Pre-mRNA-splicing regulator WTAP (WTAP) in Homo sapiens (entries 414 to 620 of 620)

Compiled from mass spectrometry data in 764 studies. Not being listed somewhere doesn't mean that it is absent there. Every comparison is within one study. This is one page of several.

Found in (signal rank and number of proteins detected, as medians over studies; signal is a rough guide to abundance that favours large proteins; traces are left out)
* HFF-1 cells — #3700 of 7200 (2 studies, 3600 to 3800)
* telencephalic organoids — #3400 of 5900 (1 study)
* EGI-1 cells — #3300 of 5800 (1 study)
* retinal pigment epithelium — #3700 of 7100 (1 study)
* colorectal tumor — #4400 of 10000 (1 study)
* iPSC-derived astrocytes (Homo sapiens with JC polyomavirus) — #3900 of 7600 (1 study)
* umbilical vein endothelial cells — #3400 of 5900 (3 studies, 3300 to 3700)
* KM12L4a cells — #3400 of 5600 (1 study)
* cardiac organoids — #3600 of 6600 (1 study)
* low-grade serous ovarian carcinoma cell lines — #3300 of 5500 (1 study)
* pancreatic neuroendocrine neoplasm — #3800 of 7000 (1 study)
* pancreatic islets — #3400 of 5800 (2 studies, 3200 to 3700)
* JeKo-1 cells — #3400 of 5500 (1 study)
* valve interstitial cells — #3900 of 7600 (1 study)
* HPAF-II cells — #3200 of 4900 (1 study)
* urothelial cells — #4000 of 7500 (1 study)
* induced hepatocytes — #3500 of 5900 (1 study)
* AC16 cells — #3700 of 6500 (2 studies, 3500 to 3900)
* urothelial cells (Homo sapiens with BK polyomavirus) — #4000 of 7500 (1 study)
* pancreatic tumor — #4200 of 8200 (2 studies, 3900 to 4400)
* liver — #3800 of 6700 (2 studies, 3100 to 4500)
* liver sinusoidal endothelial cells — #3800 of 6800 (1 study)
* iPSC-derived neurons — #4000 of 7400 (4 studies, 2500 to 5300)
* colorectal adenoma — #3700 of 6300 (2 studies, 3400 to 4000)
* osteoblasts — #4000 of 7100 (1 study)
* breast — #3600 of 5900 (1 study)
* HEK293T cells (Homo sapiens with Severe acute respiratory syndrome coronavirus 2) — #3400 of 5200 (1 study)
* ovarian tumor — #4100 of 7300 (3 studies, 2700 to 5800)
* Ishikawa cells — #3900 of 6800 (1 study)
* U-87 MG cells — #4200 of 7900 (2 studies, 4200 to 4300)
* renal proximal tubular epithelial cells (Homo sapiens with BK polyomavirus) — #4200 of 7500 (1 study)
* LM3 cells — #3500 of 5300 (1 study)
* vertebra — #3600 of 5700 (1 study)
* endothelial colony forming cells — #4400 of 8300 (1 study)
* Capan-2 cells — #3400 of 4900 (1 study)
* tumor pericytes — #3600 of 5600 (1 study)
* renal proximal tubular epithelial cells — #4200 of 7500 (1 study)
* neutrophils — #3500 of 5000 (1 study)
* GP2d cells — #3900 of 6200 (1 study)
* HFF-1 cells (Homo sapiens with Human betaherpesvirus 5) — #3500 of 5100 (1 study)
* pancreas — #3900 of 6200 (1 study)
* OECM-1 cells — #4100 of 6700 (1 study)
* patient-derived tumoroids — #4100 of 6600 (1 study)
* aortic endothelial cells — #4700 of 8600 (1 study)
* iPSC-derived macrophages — #4300 of 7200 (2 studies, 2700 to 5900)
* OV81.2 cells — #4300 of 7200 (1 study)
* midbrain organoids — #4100 of 6300 (1 study)
* microglia — #4400 of 7200 (1 study)
* cultured adipocytes — #4000 of 6000 (1 study)
* brain endothelial cells — #4800 of 8500 (1 study)
* prefrontal cortex — #4900 of 8500 (1 study)
* white matter — #4400 of 6900 (1 study)
* transplanted colon organoids — #4300 of 6700 (1 study)
* jejunal enterocytes — #4200 of 6200 (1 study)
* metastatic pancreatic ductal adenocarcinoma tumor — #4400 of 7000 (1 study)
* enteroids — #4200 of 6300 (1 study)
* kidney — #4300 of 6400 (1 study)
* liver metastasis — #4500 of 7000 (1 study)
* cardiac endothelial cells — #4900 of 8400 (1 study)
* kidney cortex — #4300 of 6200 (1 study)
* lung endothelial cells — #5100 of 8500 (1 study)
* kidney endothelial cells — #5100 of 8500 (1 study)
* head and neck squamous cell carcinoma tumor — #5400 of 9200 (1 study)
* iPSC-derived astrocytes — #4600 of 6900 (3 studies, 3600 to 4700)
* liver endothelial cells — #5200 of 8400 (1 study)
* blood outgrowth endothelial cells — #5400 of 8300 (1 study)

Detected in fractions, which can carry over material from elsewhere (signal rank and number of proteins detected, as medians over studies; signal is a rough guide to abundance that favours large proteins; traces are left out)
* HEK293 cells, chromatin — #490 of 4500 (1 study)
* RPE1 cells, chromatin — #500 of 4600 (1 study)
* HEK293F cells, nucleus — #660 of 5100 (1 study)
* REH cells, nucleus — #350 of 1400 (1 study)
* naive pluripotent stem cells, chromatin — #730 of 5600 (1 study)
* HAP1 cells, nucleus — #500 of 2400 (1 study)
* BEAS-2B cells, nucleus — #720 of 3600 (1 study)
* fibroblasts, nucleus (Homo sapiens with Murine respirovirus) — #1100 of 6600 (1 study)
* HEK293 cells, Sarkosyl-soluble fraction — #750 of 3300 (1 study)
* fibroblasts, nucleus — #1100 of 6600 (1 study)
* HEK293 cells, nucleoplasm — #960 of 3700 (2 studies, 940 to 980)
* KBM-7 cells, chromatin — #910 of 3200 (1 study)
* foreskin fibroblasts, nucleus — #1200 of 4500 (1 study)
* Huh7 cells, nucleus — #1200 of 4200 (1 study)
* MDA-MB-231 cells, nucleus — #1300 of 4600 (1 study)

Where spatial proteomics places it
* nucleus — U2OS cells, NCI-H1975 cells, NCI-H727 cells, Flp-In 293 cells, HEK293 cells, SGBS preadipocytes, THP-1 cells, CFBE41o- cells
* nucleus, including speckles — HCC827 cells, NCI-H322 cells, U251 cells

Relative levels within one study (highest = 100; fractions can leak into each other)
* bone cancer cell lines 100, haematopoietic and lymphoid cancer cell lines 79, autonomic ganglia cancer cell lines 75, endometrium cancer cell lines 74, down to pleura cancer cell lines 38
* BT-549 cells 100, HCC1569 cells 56, HCC1187 cells 55, HCC1954 cells 48, down to SK-BR-3 cells 38
* BT-549 cells 100, HCC1599 cells 82, HCC1937 cells 70, MDA-MB-453 cells 59, down to HCC2157 cells 50
* embryoid bodies 100, induced pluripotent stem cells 97, foreskin fibroblasts 49
* RPMI-7951 cells 100, A375 cells 98, SK-MEL-1 cells 50, SH-4 cells 48, down to SK-MEL-3 cells 40
* AsPC-1 cells 100, PANC-1 cells 91, HPAC cells 91, Panc 10.05 cells 80, down to SW1990 cells 58
* K562 cells 100, Jurkat cells 57, HEK293 cells 47, LNCaP cells 31, down to MCF7 cells 13
* PH5CH-LTm cells 100, PH5CM-LTb1 cells 89, Huh7 cells 79, PH5CH cells 75, down to PLC/PRF/5 cells 49
* fractions of neural stem cells: nucleus 100, whole 25, cytosol 23
* fractions of HEK293T cells: whole 100, microsomes 64, REEP5-positive ER membrane vesicles 28

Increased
* SARS-CoV-2 infection vs mock — primary human brain astrocytes cultured from healthy cortical tissue — 1.5× (n=3)
* HIV-1 and SARS-CoV-2 co-infection vs mock — primary human brain astrocytes cultured from healthy cortical tissue — 1.8× (n=3)
* BT-549 triple-negative breast cancer cells vs non-tumorigenic MCF-10A cells — human BT-549 breast cancer cells vs human MCF-10A breast epithelial cells — 3.8× (n=9)
* TNFa-mix vs untreated — human Caco-2 cells — 1.7× (n=6)
* STM METTL3 inhibitor vs DMSO — cultured human cells — 1.7× (n=4)
* iPSC 201B7 vs parental dermal fibroblasts — human induced pluripotent stem cells 201B7 vs human dermal fibroblasts HDF1388 in culture — 2.6× (n=3)
* day 7 of differentiation vs day 0 iPSCs — human Ff-I01 iPSCs differentiated into hepatocyte-like cells in 2D culture — 1.6× (n=3)
* chronic BRAF-inhibitor resistant vs parental, both DMSO-treated — human K029A melanoma cells — 1.4× (n=3)
* hepatocellular carcinoma tumor vs adjacent non-tumor tissue — liver tissue from patients with hepatocellular carcinoma — 2.1× (n=124)
* co-culture with neural progenitor cells vs spheroids alone — human MCF-7 breast cancer cells FACS-sorted from 3D spheroids — 1.3× (n=4)
* LPS (100 ng/ml, 4 h) vs unstimulated — CD14+ monocytes purified from human peripheral blood and cultured 4 h in RPMI with 5% FCS — 3.1× (n=5)
* 10 µM TBBPA vs DMSO (8 days) — in vitro differentiated human SGBS adipocytes — 2× (n=4)
* oxaliplatin vs untreated, both with OGT knockdown — human SW620 colorectal cancer cells — 2.5× (n=3)
* TNF plus cycloheximide (24 h) vs before treatment — culture supernatant of human THP-1 cells — 9.7× (n=4)

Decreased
* ITM2B knockdown vs control — migrasomes purified from human 786-O renal carcinoma cells — 1.8× (n=3)
* osteogenic induction for 14 days vs growth medium (day 0), mock control cells — human ASC/TERT1 adipose-derived mesenchymal stem cells carrying an empty vector — 2× (n=3)
* osteogenic induction for 14 days vs growth medium (day 0), control shRNA cells — human ASC/TERT1 adipose-derived mesenchymal stem cells carrying a control shRNA vector — 1.8× (n=3)
* EBV infection (7 days) vs uninfected — primary B cells isolated from human peripheral blood and cultured — 1.3× (n=3)
* EBV infection (14 days) vs uninfected — primary B cells isolated from human peripheral blood and cultured — 1.4× (n=3)
* EBV infection (28 days) vs uninfected — primary B cells isolated from human peripheral blood and cultured — 1.4× (n=3)
* cortical organoids (IDMA medium) vs undifferentiated iPSCs — 10-week cortical organoids differentiated from human induced pluripotent stem cells vs human induced pluripotent stem cells (UCLiOO017-A-1 line) — 3× (n=3)
* cortical organoids (BrainPhys medium) vs undifferentiated iPSCs — 10-week cortical organoids differentiated from human induced pluripotent stem cells vs human induced pluripotent stem cells (UCLiOO017-A-1 line) — 7.2× (n=3)
* NDUFB10 knockout vs wild type — human HEK293T cells — 1.7× (n=3)
* day 11 vs day 7 of culture — human hematopoietic stem cells cultured ex vivo — quantified only in Day 7 (n=4)
* Zika virus infection vs mock, in empty-vector control cells — human Huh7.5 hepatoma cells transduced with lentivirus — 2× (n=4)
* replicative senescent vs proliferative — NP-40-insoluble fraction of human IMR90 lung fibroblasts — 1.6× (n=4)
* day 1 vs day 0 of neuronal differentiation — H9 human embryonic stem cells differentiating into induced neurons by NGN2 induction — 1.4× (n=2)
* day 2 vs day 0 of neuronal differentiation — H9 human embryonic stem cells differentiating into induced neurons by NGN2 induction — 1.5× (n=2)
* day 4 vs day 0 of neuronal differentiation — H9 human embryonic stem cells differentiating into induced neurons by NGN2 induction — 1.3× (n=2)
* day 8 vs day 0 of neuronal differentiation — H9 human embryonic stem cells differentiating into induced neurons by NGN2 induction — 1.5× (n=2); this study has 2 more such comparisons
* day 40 neurons vs undifferentiated iPSCs — human iPSC-derived NGN2-induced glial-free excitatory neurons (igNeurons) differentiated from iPSCs — 2.1× (n=3)
* day 7 of neuronal induction vs undifferentiated iPSCs — human iPSC-derived cells carrying doxycycline-inducible NGN2, cultured feeder-free — 1.7× (n=3)
* day 14 of neuronal induction vs undifferentiated iPSCs — human iPSC-derived cells carrying doxycycline-inducible NGN2, cultured feeder-free — 1.9× (n=3)
* day 60 vs day 5 of maturation, wild type — human iPSC-derived cardiomyocytes — 11× (n=3)
* day 60 vs day 5 of maturation, cTnC D65A mutant — human iPSC-derived cardiomyocytes — 13× (n=3)
* iPSC-derived endothelial cells (day 21) vs undifferentiated iPSCs — human iPSC-derived endothelial cells vs human induced pluripotent stem cells — 2.4× (n=3)
* day 7 of neuronal differentiation vs undifferentiated iPSCs — human KOLF2.1J iPSCs differentiated into neurons in culture — 1.8× (n=5)
* day 10 of neuronal differentiation vs undifferentiated iPSCs — human KOLF2.1J iPSCs differentiated into neurons in culture — 2.5× (n=5)
* day 14 of neuronal differentiation vs undifferentiated iPSCs — human KOLF2.1J iPSCs differentiated into neurons in culture — 1.8× (n=5)
* day 28 of neuronal differentiation vs undifferentiated iPSCs — human KOLF2.1J iPSCs differentiated into neurons in culture — 2.2× (n=5)
* day 17 of differentiation vs day 0 iPSCs — human Ff-I01 iPSCs differentiated into hepatocyte-like cells in 2D culture — 1.5× (n=2)
* day 21 of differentiation vs day 0 iPSCs — human Ff-I01 iPSCs differentiated into hepatocyte-like cells in 2D culture — 1.9× (n=3)
* apical-out suspension culture vs Matrigel culture, both in differentiation medium for 6 days — human jejunal enteroids derived from adult stem cells — 1.9× (n=4)
* heat shock (0 h recovery) vs mock shock — NP-40-soluble proteins of human K562 cells — 1.4× (n=3)
* LNCaP prostate cancer cells vs benign RWPE-1 cells, both in MEM — human LNCaP prostate cancer cells vs human RWPE-1 benign prostate epithelial cells — 1.7× (n=3)
* M2 macrophages vs monocytes — monocyte-derived myeloid cells from healthy human blood donors vs monocytes from healthy human blood donors — 2× (n=3)
* palbociclib (7 days) vs DMSO, in serum-containing medium — human MDA-MB-231 breast cancer cells — 1.8× (n=2)
* palbociclib (7 days) vs DMSO, serum-free medium for the last 24 h — human MDA-MB-231 breast cancer cells — 1.8× (n=3)
* wheldone (1 µM, 24 h) vs DMSO — human OV231 ovarian cancer cells — 1.6× (n=3)
* day 59 duct-like organoids vs day 13 pancreatic progenitors — pancreatic cells differentiated in vitro from human embryonic stem cell line HUES8 — 1.3× (n=3)
* PC3 prostate cancer cells vs benign RWPE-1 cells, both in MEM — human PC3 prostate cancer cells vs human RWPE-1 benign prostate epithelial cells — 1.9× (n=3)
* hypoxia (1% O2, 24 h) vs normoxia (20% O2, 24 h) — primary proximal tubular epithelial cells cultured from human kidney — 1.4× (n=3)
* day 3 vs day 0 of neuronal induction, 2D culture — human ReNcell neural stem cells differentiated into neurons — 1.5× (n=2)
* day 8 vs day 0 of neuronal induction, 2D culture — human ReNcell neural stem cells differentiated into neurons — 1.7× (n=2)
* day 18 vs day 0 of neuronal induction, 2D culture — human ReNcell neural stem cells differentiated into neurons — 1.9× (n=2)
* day 18 vs day 0 of neuronal induction, 3D culture — human ReNcell neural stem cells differentiated into neurons — 1.6× (n=2)
* palbociclib 6 days vs 2 days — human RPE1 cells arrested in G1 with palbociclib — 3.1× (n=3)
* palbociclib alone (enlarged) vs palbociclib plus Torin1 for 6 days — human RPE1 cells arrested in G1 with palbociclib — 3.6× (n=3)
* enlarged cells vs contact-inhibited cells, both in palbociclib for 6 days — human RPE1 cells arrested in G1 with palbociclib — 2.9× (n=3)
* retinoic acid (7 days) vs vehicle — human SH-SY5Y neuroblastoma cells — quantified only in vehicle 7 d (n=3)
* FT671 vs DMSO, undifferentiated — human SH-SY5Y neuroblastoma cells — 1.6× (n=3)
* aging vs control — human WI-38 fibroblast cells — 2×

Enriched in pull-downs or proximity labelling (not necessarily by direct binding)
* anti-SND1 pull-down vs IgG, uninfected cells — co-immunoprecipitations from human A549-ACE2 cells — 2.6× (n=2)
* BirA*-TLK2 pull-down vs BirA* alone — streptavidin pull-downs of biotinylated proteins from human AD-293 cells transiently expressing BirA* fusions, grown with biotin — 3.1× (n=9)
* SpCas9-Flag pull-down vs negative control pull-down — anti-FLAG pull-downs from human DU145 cells — quantified only in SpCas9-Flag (n=3)
* BirA*-ARGLU1 pull-down vs BirA* alone, both vehicle-treated — BioID streptavidin pull-downs of BirA*-ARGLU1 from human Flp-In T-REx 293 cells vs streptavidin pull-downs of BirA* control from human Flp-In T-REx 293 cells — quantified only in ARGLU1 vehicle (n=2)
* METTL3-BirA* (C-terminal) pull-down vs NLS-BirA* — streptavidin BioID pull-downs from human HEK293 T-REx Flp-In cells — quantified only in METTL3 C-term (n=4)
* BirA*-METTL3 (N-terminal) pull-down vs NLS-BirA* — streptavidin BioID pull-downs from human HEK293 T-REx Flp-In cells — quantified only in METTL3 N-term (n=4)
* ADAR1 p110 wild-type bait vs GFP control bait, no interferon — tagged-bait pull-downs from human Flp-In T-REx 293 cells — quantified only in p110 WT untreated (n=3)
* ADAR1 p150 wild-type bait vs GFP control bait, no interferon — tagged-bait pull-downs from human Flp-In T-REx 293 cells — quantified only in p150 WT untreated (n=2)
* ADAR1 p110 wild-type bait vs GFP control bait, interferon treated — tagged-bait pull-downs from human Flp-In T-REx 293 cells — quantified only in p110 WT IFN (n=3)
* ADAR1 p150 wild-type bait vs GFP control bait, interferon treated — tagged-bait pull-downs from human Flp-In T-REx 293 cells — quantified only in p150 WT IFN (n=3)
* anti-FLAG (FLAG-TCF7L1) pull-down vs IgG control — chromatin immunoprecipitates from doxycycline-induced human H9-TCF7L1 embryonic stem cells — quantified only in FLAG-TCF7L1 (n=3)
* BmTyr with Cu labeling vs untransfected — human HEK293T cells, nucleus proximity-labeling samples — 6.4× (n=3)
* BirA*-PHF21A pull-down vs BirA*-NLS — streptavidin pull-downs from human HEK293T cells transiently expressing BirA* fusion proteins — 3.1× (n=3)
* H1.2 pull-down vs empty beads — Strep-Tactin pull-downs from human HEK293T cell lysate — 31× (n=3)
* organic solvent extraction of cross-linked nucleic acid-protein complexes vs total cell lysate — human 293T cells — 5.4× (n=3)
* anti-GFP vs anti-IgG pull-down, cells expressing GFP — immunoprecipitates from human HEK293T cells — 2.4× (n=3)
* anti-GFP vs anti-IgG pull-down, cells expressing mRFP-Q74 and GFP — immunoprecipitates from human HEK293T cells — 3.1× (n=3)
* anti-GFP vs anti-IgG pull-down, cells expressing mRFP-Q74 and GFP-SPP — immunoprecipitates from human HEK293T cells — 2.5× (n=3)
* GFP-PP1-NIPP1 pull-down vs GFP alone — anti-GFP pull-downs from human HEK293T cells — quantified only in GFP-PP1-NIPP1 (n=3)
* VPS72 antibody IP vs GFP antibody IP — native mononucleosome chromatin immunoprecipitates from human HEK293T cells — 11× (n=2)
* BBS6-GFP pull-down vs GFP alone — anti-GFP pull-downs from human HEK293T cells transfected with GFP constructs — quantified only in BBS6 bait (n=4)
* MBD3-3xFLAG pull-down vs untagged control pull-down — anti-FLAG pull-downs from nuclear extract of human induced pluripotent stem cells — quantified only in MBD3-FLAG (n=3)
* PRPF6 pull-down vs no-antibody control — immunoprecipitates from iPSC-derived human neural stem cells (day 15) — quantified only in PRPF6 IP (n=4)
* anti-DCAF1 pull-down vs IgG pull-down, VPR08 (150)-treated cells — immunoprecipitates from human JJN3 myeloma cells — quantified only in DCAF1 VPR08 150 (n=3)
* ERα-Flag BAR without doxycycline vs with doxycycline (ERα-Flag silenced) — anti-Flag BAR pull-downs from human MCF7-Tet-Off cells with inducible ERα-Flag — 21× (n=3)
* anti-USP15 IP vs IgG IP, both after mitomycin C — immunoprecipitates from human MV4-11 acute myeloid leukemia cells — 8.7× (n=3)
* XPC-GFP pull-down vs GFP-NLS pull-down, both UV-C irradiated — anti-GFP pull-downs from human U2OS (FRT) XPC-knockout cells expressing GFP-tagged proteins — quantified only in XPC, UV (n=4)
* TurboID-Δ40p53α pull-down vs TurboID alone — streptavidin pull-downs from human U2OS Flp-In T-REx cells expressing TurboID fusions, induced with tetracycline for 24 h — quantified only in Δ40p53α (n=3)

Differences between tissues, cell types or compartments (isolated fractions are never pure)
* nucleus vs cytosol, resting cells — Homo sapiens CD4+ T cells — 8.3× higher (n=3)
* isolated cerebral vessels vs bulk cortical tissue — cortical brain tissue of healthy adult humans — 1.9× higher (n=4)
* nucleus vs cytoplasm in mock-infected cells — Homo sapiens cultured cells — 46× higher (n=4)
* fibroblasts vs iPSCs — Homo sapiens — 1.9× lower (n=3)
* foreskin fibroblasts vs H9 embryonic stem cells — Homo sapiens — 1.4× lower (n=3)
* foreskin fibroblasts vs HS980 embryonic stem cells — Homo sapiens — 1.6× lower (n=3)
* nuclear vs cytoplasmic fraction, mock-infected — Homo sapiens foreskin fibroblasts — 21× higher (n=3)
* nuclear fraction vs cytoplasmic fraction — Homo sapiens HEK293F cells — 26× higher (n=4)
* microsomes vs cell lysate — human HEK293T cells expressing cleavable epitope-tagged REEP5 — 1.6× lower (n=3)
* HepG2 cells vs PH5CH hepatocytes — Homo sapiens — 1.5× lower (n=3)
* HT-29 cells vs iPSCs — Homo sapiens — 1.3× lower (n=3)
* HUVECs vs iPSCs — Homo sapiens — 2.4× lower (n=3)
* neurites vs somata, wild-type ZNF804A — Homo sapiens iPSC-derived cortical neurons — 2.2× lower (n=5)
* 100,000 g pellet vs 10,000 g pellet — extracellular vesicles from conditioned medium of human Jurkat cells — 2.3× lower (n=3)
* CD44-negative GLAST-negative oligodendrocyte-like cells vs CD44-positive GLAST-positive astrocyte-like cells — sorted cells of the IDH1-mutant astrocytoma-derived line LGG275 after growth factor withdrawal — 1.6× higher (n=3)
* nucleus vs whole cell input — human neural stem cells — 3.3× higher (n=4)
* nucleus vs cytosol — human neural stem cells — 3.9× higher (n=4)
* RKO cells vs iPSCs — Homo sapiens — 1.4× lower (n=3)

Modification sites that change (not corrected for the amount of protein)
* K155 acetylation (Q15007): HDAC3 knockout with catalytically inactive HDAC3 vs wild type — human HAP1 cells — 1.5× higher (n=3)
* K268 acetylation (Q15007): HDAC3 knockout with catalytically inactive HDAC3 vs wild type — human HAP1 cells — 1.4× higher (n=3)
* S14 phosphorylation (Q15007): LB-100 (4 µM, 12 h) vs untreated — human SW-480 colorectal adenocarcinoma cells — 1.8× higher (n=4)
* S288 phosphorylation (Q15007): DYRK1B-SFB overexpression (doxycycline, 36 h) vs DYRK1B control line — human RPE1 epithelial cells — 1.8× lower (n=2)
* S306 phosphorylation (Q15007): cisplatin for 24 h vs untreated, V5 control cells — human OVCAR5 ovarian cancer cells — 1.6× higher (n=4)
* S306 phosphorylation (Q15007): cisplatin for 24 h vs untreated, V5-CT45 cells — human OVCAR5 ovarian cancer cells — 1.7× higher (n=4)